Homo sapiens VPS50 – Syndetin [Q96JG6] (entries 1 to 244 of 489)

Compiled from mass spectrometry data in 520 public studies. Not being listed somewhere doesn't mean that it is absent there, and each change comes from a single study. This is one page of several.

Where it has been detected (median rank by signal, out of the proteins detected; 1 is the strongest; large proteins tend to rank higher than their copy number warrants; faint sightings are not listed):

- EBC-1 cells: #670 of 7100 (1 study)
- white matter: #890 of 6900 (1 study)
- SK-BR-3 cells: #850 of 5600 (1 study)
- prefrontal cortex: #1200 of 8500 (1 study)
- organotypic epidermis: #1200 of 6700 (1 study)
- NLF cells: #870 of 3600 (1 study)
- synovial membrane: #1400 of 7000 (1 study)
- mesangial cells: #1400 of 6800 (1 study)
- MDA-MB-231-LM2 cells: #1300 of 5600 (1 study)
- MRC-5 cells: #1400 of 5900 (1 study)
- MRC-5 cells (Homo sapiens with Simian adenovirus Y25 with Severe acute respiratory syndrome coronavirus 2): #1400 of 5900 (1 study)
- HFFF-TERT fibroblasts (Homo sapiens with human cytomegalovirus): #1400 of 5800 (1 study)
- OCI-Ly1 cells: #1600 of 7900 (1 study)
- NCI-H929 cells: #1700 of 8500 (1 study)
- femoral artery: #1200 of 3600 (1 study)
- COR-L24 cells: #1800 of 8500 (1 study)
- iPSC-derived neuronal cells: #1700 of 7600 (1 study)
- HFFF2 cells: #1600 of 6700 (1 study)
- iPSC-derived podocytes: #1200 of 3400 (1 study)
- MDA-MB-468 cells: #1700 of 6700 (3 studies, 1400 to 3100)
- NCI-H1568 cells: #1800 of 7200 (1 study)
- perirhinal cortex: #1500 of 4900 (1 study)
- GSC456 glioblastoma stem cells: #1800 of 7000 (1 study)
- kidney tubulointerstitium: #1800 of 6800 (1 study)
- LNCaP AI cells: #1800 of 6700 (1 study)
- CA1 region of hippocampus: #1600 of 5300 (1 study)
- HEK293 Flp-In cells: #2100 of 8400 (1 study)
- osteosarcoma cells: #1900 of 7100 (1 study)
- VCaP cells: #1900 of 7100 (1 study)
- cultured breast cell line: #1900 of 6900 (1 study)
- MCF7 and T47D cells: #1900 of 7400 (1 study)
- entorhinal cortex: #1600 of 4800 (1 study)
- AsPC-1 cells: #1900 of 6700 (1 study)
- skeletal muscle fibers: #1200 of 2700 (2 studies, 1100 to 1300)
- HFFF2 cells (Homo sapiens with Human betaherpesvirus 5): #1900 of 6800 (1 study)
- osteoblasts: #2000 of 7100 (1 study)
- kidney: #1700 of 4800 (2 studies, 1200 to 2200)
- A549 cells (Homo sapiens with Severe acute respiratory syndrome coronavirus 2): #1700 of 5200 (2 studies, 1600 to 1800)
- HFFF-TERT fibroblasts (Homo sapiens with Human betaherpesvirus 5): #2000 of 7000 (2 studies, 1400 to 2700)
- kidney cortex: #1900 of 6200 (1 study)
- mature monocyte-derived dendritic cells (Homo sapiens with human herpesvirus 2): #1500 of 3800 (1 study)
- NALM-6 cells: #2200 of 8100 (1 study)
- MEL202 R625G-DEG cells: #2200 of 7900 (1 study)
- hippocampal graft (Homo sapiens with Mus musculus): #2200 of 7600 (1 study)
- HaCaT cells (Homo sapiens with Human alphaherpesvirus 1): #1900 of 5800 (1 study)
- HFFF-TERT fibroblasts: #2100 of 6900 (2 studies, 1900 to 2300)
- hTERT RPE-1 cells: #2100 of 7100 (3 studies, 1700 to 2400)
- kidney tubular epithelial cells: #2400 of 9200 (1 study)
- premotor cortex: #1500 of 3700 (1 study)
- Purkinje cells: #1500 of 3400 (1 study)
- JJN-3 cells: #2300 of 8400 (1 study)
- OECM-1 cells: #2100 of 6700 (1 study)
- cholangiocytes: #2300 of 7500 (1 study)
- peripheral blood mononuclear cells: #2000 of 6100 (4 studies, 1800 to 4100)
- HFFF-TERT fibroblasts (Homo sapiens with Vaccinia virus): #2200 of 6900 (2 studies, 2000 to 2400)
- SUM159PT cells: #2100 of 6400 (2 studies, 1200 to 3000)
- prostate cancer organoids: #2200 of 7100 (1 study)
- coronary artery smooth muscle cells: #1700 of 4000 (1 study)
- LS180 cells: #2800 of 11000 (1 study)
- SaOS-2 cells: #2200 of 7000 (1 study)
- retinal pigment epithelium: #2300 of 7100 (1 study)
- bone marrow mesenchymal stem cells: #2300 of 7100 (1 study)
- BT-474 cells: #2100 of 6100 (3 studies, 1000 to 3900)
- LS1034 cells: #2500 of 7900 (1 study)
- TT cells: #2500 of 8100 (1 study)
- ARPE-19 cells: #2500 of 8300 (1 study)
- frontal cortex: #2000 of 5100 (2 studies, 1600 to 2400)
- T47D cells: #2200 of 5900 (3 studies, 970 to 2300)
- urothelial cells (Homo sapiens with BK polyomavirus): #2400 of 7500 (1 study)
- giant cell tumor of bone cells: #2400 of 7000 (1 study)
- MFM223 and MDA-MB-231 cells: #2400 of 6900 (1 study)
- colorectal cancer organoids: #2300 of 6300 (2 studies, 1400 to 3100)
- DKFZ-BT40 cells: #2100 of 5600 (1 study)
- urothelial cells: #2500 of 7500 (1 study)
- iPSC-derived neural cells: #2600 of 8300 (1 study)
- BT-20 cells: #2600 of 8100 (1 study)
- embryoid bodies: #2800 of 9500 (1 study)
- BT-549 cells: #2500 of 7200 (2 studies, 2100 to 2900)
- dentate gyrus: #2000 of 4900 (1 study)
- MDA-MB-231 cells: #2300 of 6400 (14 studies, middle half 2100 to 3900)
- TIG-3 cells: #2400 of 6700 (1 study)
- mammary epithelial and breast cancer cell lines: #1900 of 4300 (1 study)
- cerebral cortex: #2200 of 5500 (4 studies, 1200 to 2800)
- SCC13 cells: #2000 of 4400 (1 study)
- A549 cells (Homo sapiens with Simian adenovirus Y25 with Severe acute respiratory syndrome coronavirus 2): #2400 of 6400 (1 study)
- NCI-H660 cells: #2900 of 9500 (1 study)
- fibroblasts (Homo sapiens with Human betaherpesvirus 5): #2500 of 6900 (1 study)
- RERF-LC-KJ cells: #1700 of 3300 (1 study)
- placenta barrier model: #2600 of 7000 (1 study)
- testis: #2300 of 5700 (1 study)
- KCNR cells: #2900 of 8700 (1 study)
- cortical organoids: #2100 of 4900 (4 studies, 1800 to 2800)
- liver spheroids: #2400 of 5900 (1 study)
- OE33 cells: #2300 of 5500 (1 study)
- Flp-In 293 cells: #2700 of 7700 (1 study)
- A-498 cells: #2700 of 7400 (1 study)
- temporal cortex: #2200 of 4800 (2 studies, 1800 to 2500)
- fibroblasts (Homo sapiens with human cytomegalovirus): #2500 of 6600 (1 study)
- renal proximal tubular epithelial cells: #2700 of 7500 (1 study)
- anterior lens capsule: #2300 of 5500 (1 study)
- renal proximal tubular epithelial cells (Homo sapiens with BK polyomavirus): #2700 of 7500 (1 study)
- fibroblasts (Homo sapiens with Murine respirovirus): #2700 of 7300 (1 study)
- hippocampus: #2000 of 4200 (3 studies, 1400 to 2400)
- WM239A cells: #2700 of 7200 (1 study)
- Calu-3 cells (Homo sapiens with Severe acute respiratory syndrome coronavirus 2): #2700 of 7400 (4 studies, 1700 to 4600)
- fibroblasts: #2700 of 7300 (3 studies, 1700 to 3200)
- induced neurons: #2800 of 7600 (3 studies, 2400 to 3900)
- cultured cancer cells: #3000 of 8300 (1 study)
- SW1710 cells: #1600 of 2500 (1 study)
- SH-SY5Y cells: #2800 of 7500 (13 studies, middle half 2100 to 4700)
- pancreatic tumor: #3000 of 8200 (2 studies, 2700 to 3200)
- MKL-1 cells (Homo sapiens with Merkel cell polyomavirus): #2100 of 3900 (1 study)
- iPSC-derived cardioids: #2200 of 4600 (1 study)
- ovarian clear cell carcinoma cells: #2600 of 6100 (1 study)
- pleura: #2500 of 5500 (1 study)
- iPSC-derived dopaminergic neurons: #3100 of 8800 (1 study)
- low-grade serous ovarian cancer cells: #1900 of 3400 (1 study)
- iPSC-derived astrocytes (Homo sapiens with JC polyomavirus): #2900 of 7600 (1 study)
- brain: #2200 of 4500 (4 studies, 260 to 4100)
- lentoid bodies: #3100 of 8700 (1 study)
- A673 cells: #2700 of 6300 (1 study)
- GAMG cells: #2800 of 7000 (2 studies, 2200 to 3400)
- iPSC-derived cortical neurons: #2500 of 5500 (2 studies, 900 to 4100)
- cerebral organoids: #3000 of 7500 (3 studies, 2400 to 4100)
- Mast97 cells: #3200 of 8700 (1 study)
- telencephalic organoids: #2700 of 5900 (1 study)
- WaGa cells (Homo sapiens with Merkel cell polyomavirus): #2300 of 4200 (1 study)
- KM12 cells: #2600 of 5500 (2 studies, 2300 to 2900)
- SW620 cells: #2900 of 6800 (3 studies, 2200 to 4100)
- MAST109 cells: #3300 of 8700 (1 study)
- HepAD38 cells: #2300 of 4400 (1 study)
- cerebellum: #2200 of 3700 (3 studies, 1700 to 2600)
- monocyte-derived macrophages: #2700 of 5900 (3 studies, 2600 to 4400)
- prostate tumor orthograft (Homo sapiens with Mus musculus): #2000 of 3100 (1 study)
- HCCLM3 cells: #2700 of 5800 (1 study)
- cervical squamous cell carcinoma cells: #2900 of 6300 (1 study)
- A549-hACE2 cells (Homo sapiens with Severe acute respiratory syndrome coronavirus 2): #3000 of 6700 (1 study)
- iPSC-derived neurons: #3100 of 7500 (4 studies, 2800 to 4300)
- MNT-1 cells: #2800 of 5800 (2 studies, 2000 to 3600)
- MCF-7 cells: #3100 of 7400 (13 studies, middle half 2400 to 3900)
- SNU-C5 cells (Homo sapiens with Escherichia coli): #3500 of 9100 (1 study)
- glioblastoma cells: #3400 of 8700 (2 studies, 3000 to 3900)
- 1BR3-hTERT cells: #3100 of 7400 (1 study)
- A549-hACE2 cells: #3000 of 6700 (1 study)
- liver sinusoidal endothelial cells: #3000 of 6800 (1 study)
- parietal cortex: #2200 of 3700 (1 study)
- iPSC-derived microglia: #3000 of 6700 (2 studies, 2000 to 4100)
- bone marrow mesenchymal stromal cells: #2800 of 5800 (1 study)
- dermal microvascular endothelial cells: #3000 of 6700 (2 studies, 2000 to 4100)
- tumor: #3000 of 6200 (1 study)
- K029A cells: #3000 of 6600 (1 study)
- SK-MEL-28 cells: #3900 of 11000 (1 study)
- platelets: #2300 of 3800 (2 studies, 1800 to 2800)
- metastatic pancreatic ductal adenocarcinoma tumor: #3100 of 7000 (1 study)
- SNU-C5 cells: #3400 of 8000 (1 study)
- embryonic stem cells: #3600 of 9000 (3 studies, 3000 to 4500)
- Jurkat cells: #3300 of 7500 (7 studies, 1900 to 5100)
- SW480 cells: #3400 of 8200 (4 studies, 2800 to 4300)
- Huh1 cells: #2900 of 5900 (2 studies, 1700 to 4100)
- Ewing sarcoma xenograft tumors (Homo sapiens with Mus musculus): #2900 of 5600 (1 study)
- D283 Med cells: #3700 of 9600 (1 study)
- Caco-2 cells: #3000 of 6000 (4 studies, 2600 to 4600)
- heart left ventricle: #3200 of 6800 (2 studies, 2800 to 3500)
- KM12L4a cells: #2900 of 5600 (1 study)
- A549 cells (Homo sapiens with Influenza A virus): #3600 of 8800 (2 studies, 3600 to 3700)
- liver: #3200 of 6600 (4 studies, 2300 to 4600)
- memory T cells: #2900 of 5500 (1 study)
- iPSC-derived endothelial cells: #3200 of 6700 (1 study)
- cardiac organoids: #3200 of 6600 (1 study)
- prostate cancer cells: #3900 of 9600 (1 study)
- sperm: #2800 of 5000 (3 studies, 2800 to 3000)
- 22Rv1 cells: #3200 of 6300 (4 studies, 2700 to 3800)
- colon: #3000 of 5600 (2 studies)
- monocyte-derived mature dendritic cells (Homo sapiens with Human alphaherpesvirus 2): #2500 of 3900 (1 study)
- colon mucosa: #2800 of 4900 (1 study)
- MM.1S cells: #3300 of 6800 (5 studies, 1600 to 4300)
- iPSC-derived macrophages: #3800 of 9100 (1 study)
- SEM cells: #3600 of 8100 (1 study)
- HCT116 cells: #3400 of 7000 (8 studies, middle half 3000 to 3900)
- hepatic stellate cells: #3200 of 6400 (1 study)
- skin organoid epidermis: #3400 of 7100 (1 study)
- H1299 cells: #3500 of 7500 (2 studies, 2900 to 4100)
- bronchial epithelial cells (Homo sapiens with Severe acute respiratory syndrome-related coronavirus): #3000 of 5400 (1 study)
- iPSC-derived cardiac cells: #3300 of 6800 (1 study)
- peripheral blood leukemia cells: #3000 of 5600 (1 study)
- differentiated neural progenitor cells: #3100 of 5900 (1 study)
- SNU-423 cells: #3300 of 6600 (1 study)
- patient-derived tumoroids: #3300 of 6600 (1 study)
- synovial fibroblasts: #3100 of 6000 (1 study)
- Merkel cell carcinoma xenograft tumor (Homo sapiens with Mus musculus): #4200 of 11000 (1 study)
- PC-3 cells: #3300 of 6600 (8 studies, middle half 2600 to 4000)
- HL-60 cells: #3100 of 5900 (1 study)
- RKO cells: #3400 of 7000 (5 studies, 2900 to 3900)
- HMy2.C1R cells: #3600 of 7700 (1 study)
- skin fibroblasts: #2600 of 4100 (3 studies, 1800 to 4700)
- HPAC cells: #3200 of 6100 (1 study)
- medulloblastoma: #3600 of 7700 (2 studies, 2900 to 4300)
- Caco-2 cells (Homo sapiens with Severe acute respiratory syndrome coronavirus 2): #3300 of 6300 (2 studies, 1900 to 4700)
- 1321N1 cells: #4300 of 11000 (1 study)
- bronchial epithelial cells (Homo sapiens with Severe acute respiratory syndrome coronavirus 2): #3000 of 5400 (1 study)
- dental pulp stem cells: #2700 of 4400 (1 study)
- OVCAR-8 cells: #3300 of 6300 (2 studies, 2400 to 4200)
- bronchial epithelial cells: #3100 of 5500 (1 study)
- microglia: #3600 of 7200 (1 study)
- Ramos cells: #3400 of 6700 (2 studies, 2700 to 4200)
- PNT1A cells: #3100 of 5300 (1 study)
- NCI-H1975 cells: #3800 of 7900 (1 study)
- HaCaT cells: #3900 of 8400 (3 studies, 1800 to 5300)
- colorectal tumor: #3800 of 8000 (2 studies, 3500 to 4100)
- KBM-7 cells: #3700 of 7500 (1 study)
- KMS-34 cells: #2900 of 4700 (1 study)
- HEK293T cells: #3600 of 7200 (17 studies, middle half 3100 to 4200)
- Capan-2 cells: #3000 of 4900 (1 study)
- temporal lobe: #2600 of 3800 (1 study)
- tonsil: #3000 of 5000 (1 study)
- melanoma: #3700 of 7400 (2 studies, 2600 to 4700)
- lung: #4000 of 8800 (3 studies, 3000 to 4300)
- A375 cells: #3800 of 8000 (5 studies, 3300 to 5300)
- MCF10A cells: #3600 of 7200 (5 studies, 1500 to 5400)
- Hep3B2.1-7 cells: #3500 of 6600 (1 study)
- macrophages: #2700 of 3900 (1 study)
- umbilical vein endothelial cells: #3500 of 6500 (1 study)
- Ewing sarcoma cells: #3700 of 7300 (1 study)
- LNCaP cells: #3400 of 6300 (3 studies, 3400 to 3600)
- dermal fibroblasts: #3300 of 5900 (5 studies, 2900 to 4400)
- pancreas: #3400 of 6200 (3 studies, 2900 to 3900)
- HEK293 cells: #3700 of 7400 (20 studies, middle half 3000 to 4100)
- A549-ACE2 cells (Homo sapiens with Severe acute respiratory syndrome coronavirus 2): #3400 of 6300 (1 study)
- exocrine pancreas parenchyma: #3300 of 5900 (1 study)
- midbrain organoids: #3400 of 6300 (1 study)
- Kasumi-1 cells: #2900 of 4500 (1 study)
- naive T cells: #3200 of 5400 (1 study)
- KYSE-270 cells: #4000 of 8300 (1 study)
- A549-ACE2 cells: #3500 of 6300 (1 study)
- K562 cells: #3700 of 7000 (17 studies, middle half 2900 to 4300)
- NB1 cells: #4000 of 8300 (2 studies, 3400 to 4700)
- A549 cells: #3700 of 6900 (19 studies, middle half 3100 to 4100)
- DU145 cells: #3500 of 6200 (2 studies, 3100 to 3900)
- pancreatic islets: #3400 of 5800 (2 studies, 2600 to 4100)
- CD4+CCR6+ T cells: #3100 of 5000 (1 study)
- HT-29 cells: #4300 of 9100 (3 studies, 4000 to 4400)
- HPAF-II cells: #3100 of 4900 (1 study)
- PANC-1 cells: #4000 of 7800 (3 studies, 2600 to 5200)
- SW1990 cells: #3800 of 7000 (1 study)